Title: ker1, DNA-directed RNA polymerase I subunit rpa14 in Schizosaccharomyces pombe

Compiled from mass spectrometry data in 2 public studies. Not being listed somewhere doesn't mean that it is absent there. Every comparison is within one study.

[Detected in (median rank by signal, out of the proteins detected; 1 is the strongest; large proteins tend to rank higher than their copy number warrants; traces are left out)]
cultured cells  rank 1500 of 3600 (1 study)

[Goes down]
Schizosaccharomyces pombe whole-cell lysates | phosphate-free medium for 4 h vs before starvation | 1.6×
Schizosaccharomyces pombe whole-cell lysates | phosphate-free medium for 8 h vs before starvation | 3×
Schizosaccharomyces pombe whole-cell lysates | phosphate-free medium for 12 h vs before starvation | 3.6×
Schizosaccharomyces pombe whole-cell lysates | phosphate-free medium for 24 h vs before starvation | 4.3×